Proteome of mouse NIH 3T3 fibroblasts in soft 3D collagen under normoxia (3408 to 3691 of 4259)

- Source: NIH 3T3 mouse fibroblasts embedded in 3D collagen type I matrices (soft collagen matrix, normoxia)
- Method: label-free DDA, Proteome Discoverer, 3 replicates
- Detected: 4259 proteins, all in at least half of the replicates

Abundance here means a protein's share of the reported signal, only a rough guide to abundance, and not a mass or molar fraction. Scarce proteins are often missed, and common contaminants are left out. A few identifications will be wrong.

Autophagy-related protein 2 homolog B (Atg2b): 8 ppm; Poly(A) polymerase alpha (Papola): 8 ppm; Coiled-coil domain-containing protein 127 (Ccdc127): 8 ppm; Protein CMSS1 (Cmss1): 8 ppm; Protein LLP homolog (Llph): 8 ppm; ATPase family gene 2 protein homolog A (Afg2a): 7.9 ppm; DCN1-like protein 5 (Dcun1d5): 7.9 ppm; Serine/threonine-protein kinase RIO2 (Riok2): 7.9 ppm; E3 ubiquitin-protein ligase UHRF1 (Uhrf1): 7.9 ppm; Histone-lysine N-methyltransferase SMYD3 (Smyd3): 7.9 ppm; Delta-1-pyrroline-5-carboxylate dehydrogenase, mitochondrial (Aldh4a1): 7.9 ppm; RNA-binding protein with multiple splicing (Rbpms): 7.9 ppm; Anaphase-promoting complex subunit 4 (Anapc4): 7.9 ppm; RAB11-binding protein RELCH (Relch): 7.9 ppm; Protein BANP (Banp): 7.9 ppm; SH2/SH3 adapter protein Nck1 (Nck1): 7.9 ppm; SCY1-like protein 2 (Scyl2): 7.9 ppm.
Eukaryotic translation initiation factor 2D (Eif2d): 7.9 ppm; Armadillo repeat-containing protein 8 (Armc8): 7.9 ppm; Serine/threonine-protein kinase 38 (Stk38): 7.8 ppm; Peptidyl-prolyl cis-trans isomerase-like 4 (Ppil4): 7.8 ppm; Coiled-coil domain-containing protein 102A (Ccdc102a): 7.8 ppm; Anaphase-promoting complex subunit CDC26 (Cdc26): 7.8 ppm; EH domain-containing protein 4 (Ehd4): 7.8 ppm; Type 2 phosphatidylinositol 4,5-bisphosphate 4-phosphatase (Pip4p2): 7.8 ppm; Serpin B8 (Serpinb8): 7.8 ppm; Lysine-specific demethylase PHF2 (Phf2): 7.8 ppm; Peroxisomal N(1)-acetyl-spermine/spermidine oxidase (Paox): 7.8 ppm; Dynactin subunit 5 (Dctn5): 7.8 ppm; WD repeat-containing protein 35 (Wdr35): 7.7 ppm; Cyclin-dependent kinase 14 (Cdk14): 7.7 ppm; COX assembly mitochondrial protein 2 homolog (Cmc2): 7.7 ppm; Maspardin (Spg21): 7.7 ppm; Golgi reassembly-stacking protein 1 (Gorasp1): 7.7 ppm.
GTPase KRas (Kras): 7.7 ppm; Serine/threonine-protein kinase TBK1 (Tbk1): 7.7 ppm; RNA polymerase II subunit A C-terminal domain phosphatase (Ctdp1): 7.7 ppm; Fibulin-2 (Fbln2): 7.7 ppm; Protein FAM76B (Fam76b): 7.6 ppm; Calcium uniporter regulatory subunit MCUb, mitochondrial (Mcub): 7.6 ppm; IQ motif and SEC7 domain-containing protein 1 (Iqsec1): 7.6 ppm; Lysine-specific demethylase 4A (Kdm4a): 7.6 ppm; Melanoma-associated antigen D1 (Maged1): 7.6 ppm; TBC1 domain family member 24 (Tbc1d24): 7.6 ppm; Cyclic AMP-dependent transcription factor ATF-2 (Atf2): 7.6 ppm; Transcription factor Jun (Jun): 7.5 ppm; Phosphatidylinositol 5-phosphate 4-kinase type-2 beta (Pip4k2b): 7.5 ppm; NADH dehydrogenase [ubiquinone] iron-sulfur protein 7, mitochondrial (Ndufs7): 7.5 ppm; Upstream-binding protein 1 (Ubp1): 7.5 ppm; Protein IWS1 homolog (Iws1): 7.5 ppm; Protoporphyrinogen oxidase (Ppox): 7.5 ppm.
RNA-binding protein 27 (Rbm27): 7.5 ppm; tRNA (adenine(58)-N(1))-methyltransferase catalytic subunit TRMT61A (Trmt61a): 7.4 ppm; Lipid scramblase CLPTM1L (Clptm1l): 7.4 ppm; Mitochondrial fission regulator 1-like (Mtfr1l): 7.4 ppm; Phosphatidylinositol 3-kinase catalytic subunit type 3 (Pik3c3): 7.4 ppm; DnaJ homolog subfamily B member 12 (Dnajb12): 7.4 ppm; PHD finger protein 6 (Phf6): 7.4 ppm; Peroxisomal biogenesis factor 3 (Pex3): 7.4 ppm; ARF GTPase-activating protein GIT2 (Git2): 7.4 ppm; Dymeclin (Dym): 7.4 ppm; Uridine-cytidine kinase 2 (Uck2): 7.3 ppm; Lysophosphatidylcholine acyltransferase 1 (Lpcat1): 7.3 ppm; TOM1-like protein 2 (Tom1l2): 7.3 ppm; Actin, cytoplasmic 2 (Actg1): 7.3 ppm; Presenilin-1 (Psen1): 7.3 ppm; Glutathione S-transferase 3, mitochondrial (Mgst3): 7.3 ppm; F-BAR domain only protein 2 (Fcho2): 7.2 ppm.
Coiled-coil domain-containing protein 137 (Ccdc137): 7.2 ppm; GTPase-activating protein and VPS9 domain-containing protein 1 (Gapvd1): 7.2 ppm; SLIT-ROBO Rho GTPase-activating protein 1 (Srgap1): 7.2 ppm; Small ribosomal subunit protein mS33 (Mrps33): 7.2 ppm; WD repeat-containing protein 81 (Wdr81): 7.2 ppm; Large ribosomal subunit protein mL66 (Mrps18a): 7.2 ppm; Disco-interacting protein 2 homolog A (Dip2a): 7.1 ppm; Striatin-3 (Strn3): 7.1 ppm; Optic atrophy 3 protein homolog (Opa3): 7.1 ppm; Sodium/potassium-transporting ATPase subunit beta-1 (Atp1b1): 7.1 ppm; Ubiquitin-conjugating enzyme E2 R1 (Cdc34): 7.1 ppm; Synaptosomal-associated protein 29 (Snap29): 7.1 ppm; Acyl-coenzyme A thioesterase 3 (Acot3): 7.1 ppm; AT-rich interactive domain-containing protein 1A (Arid1a): 7.1 ppm; Pre-mRNA-splicing factor ISY1 homolog (Isy1): 7.1 ppm; Ras-related protein Rab-11A (Rab11a): 7 ppm; Serine/threonine-protein kinase TAO1 (Taok1): 7 ppm.
Etoposide-induced protein 2.4 (Ei24): 7 ppm; Negative elongation factor D (Nelfcd): 7 ppm; Type 1 phosphatidylinositol 4,5-bisphosphate 4-phosphatase (Pip4p1): 7 ppm; Cyclin-dependent kinase 3 (Cdk3): 7 ppm; Piezo-type mechanosensitive ion channel component 1 (Piezo1): 7 ppm; HAUS augmin-like complex subunit 5 (Haus5): 7 ppm; Phosphatidylinositol 4-kinase alpha (Pi4ka): 7 ppm; Vacuolar protein sorting-associated protein 33A (Vps33a): 7 ppm; Lysosomal dipeptide transporter MFSD1 (Mfsd1): 6.9 ppm; Replication protein A 14 kDa subunit (Rpa3): 6.9 ppm; Protein PAT1 homolog 1 (Patl1): 6.9 ppm; Histone-lysine N-methyltransferase SETD1A (Setd1a): 6.9 ppm; Ankyrin repeat and LEM domain-containing protein 2 (Ankle2): 6.9 ppm; Pleckstrin homology-like domain family A member 3 (Phlda3): 6.9 ppm; Immunity-related GTPase family Q protein (Irgq): 6.9 ppm; Myocardin-related transcription factor B (Mrtfb): 6.9 ppm; Lysosomal thioesterase PPT2 (Ppt2): 6.9 ppm.
ESF1 homolog (Esf1): 6.9 ppm; Mitochondrial antiviral-signaling protein (Mavs): 6.8 ppm; Translation machinery-associated protein 16 (Tma16): 6.8 ppm; Gamma-tubulin complex component 2 (Tubgcp2): 6.8 ppm; DNA replication complex GINS protein PSF1 (Gins1): 6.8 ppm; Inhibitor of nuclear factor kappa-B kinase subunit alpha (Chuk): 6.8 ppm; Bax inhibitor 1 (Tmbim6): 6.8 ppm; La-related protein 4B (Larp4b): 6.7 ppm; G patch domain-containing protein 8 (Gpatch8): 6.7 ppm; Follistatin-related protein 1 (Fstl1): 6.7 ppm; Dystrobrevin alpha (Dtna): 6.7 ppm; Phosphatidylinositol 4-kinase type 2-alpha (Pi4k2a): 6.7 ppm; Histone PARylation factor 1 (Hpf1): 6.7 ppm; Lysosomal alpha-mannosidase (Man2b1): 6.6 ppm; COMM domain-containing protein 1 (Commd1): 6.6 ppm; E3 ubiquitin-protein ligase MARCHF5 (Marchf5): 6.6 ppm; REST corepressor 1 (Rcor1): 6.6 ppm.
Rho GTPase-activating protein 5 (Arhgap5): 6.6 ppm; Beta-1,4-galactosyltransferase 1 (B4galt1): 6.6 ppm; DNA polymerase beta (Polb): 6.6 ppm; ATP synthase F(0) complex subunit a (Mtatp6): 6.6 ppm; Vitamin K-dependent protein S (Pros1): 6.6 ppm; Eukaryotic elongation factor 2 kinase (Eef2k): 6.6 ppm; Integrator complex subunit 12 (Ints12): 6.6 ppm; Ubiquitin carboxyl-terminal hydrolase 19 (Usp19): 6.6 ppm; Isoaspartyl peptidase/L-asparaginase (Asrgl1): 6.5 ppm; Complement C4-B (C4b): 6.5 ppm; Protein THEM6 (Them6): 6.5 ppm; Leucine-rich repeat protein SHOC-2 (Shoc2): 6.5 ppm; Protein Wiz (Wiz): 6.5 ppm; Ras association domain-containing protein 2 (Rassf2): 6.5 ppm; Peptidyl-prolyl cis-trans isomerase FKBP14 (Fkbp14): 6.5 ppm; Cytospin-B (Specc1): 6.5 ppm; Alpha-ketoglutarate-dependent dioxygenase alkB homolog 7, mitochondrial (Alkbh7): 6.5 ppm.
Integral membrane protein GPR137B (Gpr137b): 6.5 ppm; Nuclear pore complex protein Nup88 (Nup88): 6.4 ppm; RNA-binding protein 5 (Rbm5): 6.4 ppm; F-box only protein 22 (Fbxo22): 6.4 ppm; Ribonucleoside-diphosphate reductase subunit M2 (Rrm2): 6.4 ppm; Xyloside xylosyltransferase 1 (Xxylt1): 6.4 ppm; Charged multivesicular body protein 6 (Chmp6): 6.4 ppm; Thioredoxin domain-containing protein 9 (Txndc9): 6.4 ppm; Ubiquitin-conjugating enzyme E2 G1 (Ube2g1): 6.4 ppm; Diphthine--ammonia ligase (Dph6): 6.4 ppm; eEF1A lysine and N-terminal methyltransferase (Mettl13): 6.4 ppm; DnaJ homolog subfamily B member 6 (Dnajb6): 6.4 ppm; Large ribosomal subunit protein mL54 (Mrpl54): 6.4 ppm; Mitochondrial fission factor (Mff): 6.4 ppm; Antigen-presenting glycoprotein CD1d1 (Cd1d1): 6.3 ppm; PRKR-interacting protein 1 (Prkrip1): 6.3 ppm; Mitochondrial import inner membrane translocase subunit Tim17-A (Timm17a): 6.3 ppm.
Putative peptidyl-tRNA hydrolase PTRHD1 (Ptrhd1): 6.3 ppm; UAP56-interacting factor (Fyttd1): 6.3 ppm; Regulator of nonsense transcripts 2 (Upf2): 6.3 ppm; Disco-interacting protein 2 homolog B (Dip2b): 6.3 ppm; Nucleoside diphosphate kinase 3 (Nme3): 6.3 ppm; Pigment epithelium-derived factor (Serpinf1): 6.3 ppm; Thioredoxin-like protein 4A (Txnl4a): 6.2 ppm; Partitioning defective 3 homolog (Pard3): 6.2 ppm; Ras-related protein Rab-33B (Rab33b): 6.2 ppm; Cyclin-Y (Ccny): 6.2 ppm; Histone lysine acetyltransferase CREBBP (Crebbp): 6.2 ppm; StAR-related lipid transfer protein 5 (Stard5): 6.2 ppm; Cadherin-2 (Cdh2): 6.1 ppm; Mitochondrial inner membrane m-AAA protease component paraplegin (Spg7): 6.1 ppm; Nuclear envelope pore membrane protein POM 121 (Pom121): 6.1 ppm; Glutaredoxin-related protein 5, mitochondrial (Glrx5): 6.1 ppm; SWI/SNF-related matrix-associated actin-dependent regulator of chromatin subfamily D member 1 (Smarcd1): 6.1 ppm.
Poly(rC)-binding protein 3 (Pcbp3): 6.1 ppm; Proton-transporting V-type ATPase complex assembly regulator TMEM9 (Tmem9): 6.1 ppm; Calcium-independent phospholipase A2-gamma (Pnpla8): 6.1 ppm; DNA-directed RNA polymerase II subunit RPB11 (Polr2j): 6.1 ppm; GPI ethanolamine phosphate transferase 1 (Pign): 6.1 ppm; General transcription factor 3C polypeptide 4 (Gtf3c4): 6.1 ppm; Cytospin-A (Specc1l): 6.1 ppm; Ferroptosis suppressor protein 1 (Aifm2): 6.1 ppm; Distal membrane-arm assembly complex protein 1 (Dmac1): 6 ppm; General transcription factor IIE subunit 1 (Gtf2e1): 6 ppm; Axin interactor, dorsalization-associated protein (Aida): 6 ppm; Ectonucleotide pyrophosphatase/phosphodiesterase family member 1 (Enpp1): 6 ppm; Mitochondrial inner membrane protein Mpv17 (Mpv17): 6 ppm; Protein SAAL1 (Saal1): 6 ppm; Tetratricopeptide repeat protein 39B (Ttc39b): 6 ppm; Chromodomain-helicase-DNA-binding protein 2 (Chd2): 6 ppm; Cytochrome P450 2J6 (Cyp2j6): 6 ppm.
Splicing regulatory glutamine/lysine-rich protein 1 (Srek1): 6 ppm; CWF19-like protein 1 (Cwf19l1): 5.9 ppm; Large ribosomal subunit protein bL33m (Mrpl33): 5.9 ppm; Conserved oligomeric Golgi complex subunit 8 (Cog8): 5.9 ppm; Thymocyte nuclear protein 1 (Thyn1): 5.9 ppm; Vitamin K epoxide reductase complex subunit 1-like protein 1 (Vkorc1l1): 5.9 ppm; TGF-beta-activated kinase 1 and MAP3K7-binding protein 1 (Tab1): 5.9 ppm; Dual specificity tyrosine-phosphorylation-regulated kinase 1B (Dyrk1b): 5.9 ppm; Integrator complex subunit 1 (Ints1): 5.9 ppm; Retinol dehydrogenase 13 (Rdh13): 5.9 ppm; CDGSH iron-sulfur domain-containing protein 2 (Cisd2): 5.9 ppm; Rho GTPase-activating protein 17 (Arhgap17): 5.9 ppm; COMM domain-containing protein 9 (Commd9): 5.9 ppm; Splicing factor, arginine/serine-rich 19 (Scaf1): 5.9 ppm; Transmembrane protein 41B (Tmem41b): 5.9 ppm; Meiosis regulator and mRNA stability factor 1 (Marf1): 5.9 ppm; E3 ubiquitin-protein ligase UBR2 (Ubr2): 5.8 ppm.
F-box only protein 30 (Fbxo30): 5.8 ppm; Gasdermin-D (Gsdmd): 5.8 ppm; NADH dehydrogenase [ubiquinone] 1 alpha subcomplex subunit 5 (Ndufa5): 5.8 ppm; General transcription factor 3C polypeptide 5 (Gtf3c5): 5.8 ppm; Splicing factor C9orf78 homolog (Q3TQI7): 5.8 ppm; Kinesin-like protein KIF2C (Kif2c): 5.8 ppm; RNA N(6)-adenosine-methyltransferase METTL16 (Mettl16): 5.8 ppm; Protein mono-ADP-ribosyltransferase PARP12 (Parp12): 5.8 ppm; Zinc finger MYM-type protein 4 (Zmym4): 5.8 ppm; Tyrosine-protein phosphatase non-receptor type 12 (Ptpn12): 5.8 ppm; Essential MCU regulator, mitochondrial (Smdt1): 5.8 ppm; Phosphatidylinositol 4-kinase beta (Pi4kb): 5.8 ppm; ER membrane protein complex subunit 4 (Emc4): 5.8 ppm; Magnesium-dependent phosphatase 1 (Mdp1): 5.8 ppm; RAD50-interacting protein 1 (Rint1): 5.8 ppm; Ras-related protein Rab-4A (Rab4a): 5.8 ppm; Vacuolar protein sorting-associated protein 53 homolog (Vps53): 5.7 ppm.
tRNA N6-adenosine threonylcarbamoyltransferase (Osgep): 5.7 ppm; Selenoprotein F (Selenof): 5.7 ppm; Regulation of nuclear pre-mRNA domain-containing protein 1A (Rprd1a): 5.7 ppm; Dedicator of cytokinesis protein 5 (Dock5): 5.7 ppm; Polycomb protein EED (Eed): 5.7 ppm; Protein YIF1A (Yif1a): 5.7 ppm; Mitochondrial import inner membrane translocase subunit Tim17-B (Timm17b): 5.7 ppm; Ankyrin repeat and MYND domain-containing protein 2 (Ankmy2): 5.7 ppm; Tubulin-specific chaperone E (Tbce): 5.7 ppm; Tetratricopeptide repeat protein 4 (Ttc4): 5.6 ppm; Rho GTPase-activating protein 22 (Arhgap22): 5.6 ppm; V-type proton ATPase 116 kDa subunit a 2 (Atp6v0a2): 5.6 ppm; Catechol O-methyltransferase domain-containing protein 1 (Comtd1): 5.6 ppm; [F-actin]-monooxygenase MICAL2 (Mical2): 5.6 ppm; FAD-linked sulfhydryl oxidase ALR (Gfer): 5.6 ppm; Nuclear nucleic acid-binding protein C1D (C1d): 5.6 ppm; DNA-directed RNA polymerase I subunit RPA1 (Polr1a): 5.6 ppm.
Protein Hikeshi (Hikeshi): 5.6 ppm; E3 ubiquitin-protein ligase listerin (Ltn1): 5.6 ppm; N-acylneuraminate-9-phosphatase (Nanp): 5.6 ppm; BolA-like protein 2 (Bola2): 5.6 ppm; WD repeat-containing protein 55 (Wdr55): 5.5 ppm; Inner nuclear membrane protein Man1 (Lemd3): 5.5 ppm; Galactose mutarotase (Galm): 5.5 ppm; DNA-directed RNA polymerase II subunit RPB7 (Polr2g): 5.5 ppm; Thioredoxin, mitochondrial (Txn2): 5.5 ppm; Polyhomeotic-like protein 2 (Phc2): 5.5 ppm; Ephrin type-B receptor 4 (Ephb4): 5.5 ppm; Formin-like protein 2 (Fmnl2): 5.5 ppm; HAUS augmin-like complex subunit 1 (Haus1): 5.4 ppm; Transcription factor E3 (Tfe3): 5.4 ppm; Protein CASC3 (Casc3): 5.4 ppm; Dynein axonemal assembly factor 10 (Dnaaf10): 5.4 ppm; Oxaloacetate tautomerase FAHD1, mitochondrial (Fahd1): 5.4 ppm.
Phosphatidylinositol 4,5-bisphosphate 3-kinase catalytic subunit alpha isoform (Pik3ca): 5.4 ppm; Mitochondrial tRNA methylthiotransferase CDK5RAP1 (Cdk5rap1): 5.4 ppm; Leucine-rich repeats and immunoglobulin-like domains protein 1 (Lrig1): 5.3 ppm; Heparan-alpha-glucosaminide N-acetyltransferase (Hgsnat): 5.3 ppm; Large ribosomal subunit protein mL50 (Mrpl50): 5.3 ppm; Rab proteins geranylgeranyltransferase component A 1 (Chm): 5.3 ppm; Bifunctional epoxide hydrolase 2 (Ephx2): 5.3 ppm; 1-acyl-sn-glycerol-3-phosphate acyltransferase alpha (Agpat1): 5.3 ppm; Reticulophagy regulator 3 (Retreg3): 5.3 ppm; Protein N-lysine methyltransferase METTL21D (Vcpkmt): 5.3 ppm; NADH dehydrogenase [ubiquinone] iron-sulfur protein 8, mitochondrial (Ndufs8): 5.3 ppm; High affinity copper uptake protein 1 (Slc31a1): 5.3 ppm; Interleukin-6 receptor subunit beta (Il6st): 5.3 ppm; Large ribosomal subunit protein uL23m (Mrpl23): 5.2 ppm; Cyclin-dependent kinase 4 inhibitor C (Cdkn2c): 5.2 ppm; NADH dehydrogenase [ubiquinone] 1 beta subcomplex subunit 4 (Ndufb4): 5.2 ppm; L-fucose kinase (Fcsk): 5.2 ppm.
E3 ubiquitin-protein ligase ZFP91 (Zfp91): 5.2 ppm; F-box-like/WD repeat-containing protein TBL1XR1 (Tbl1xr1): 5.2 ppm; Nipped-B-like protein (Nipbl): 5.2 ppm; Sorting nexin-17 (Snx17): 5.1 ppm; Nucleoporin NUP188 (Nup188): 5.1 ppm; Ras-related protein Rab-2B (Rab2b): 5.1 ppm; GMP reductase 2 (Gmpr2): 5.1 ppm; F-box only protein 4 (Fbxo4): 5.1 ppm; Actin-histidine N-methyltransferase (Setd3): 5.1 ppm; Palmitoyl-protein thioesterase ABHD10, mitochondrial (Abhd10): 5.1 ppm; Chromobox protein homolog 8 (Cbx8): 5.1 ppm; Stonin-1 (Ston1): 5.1 ppm.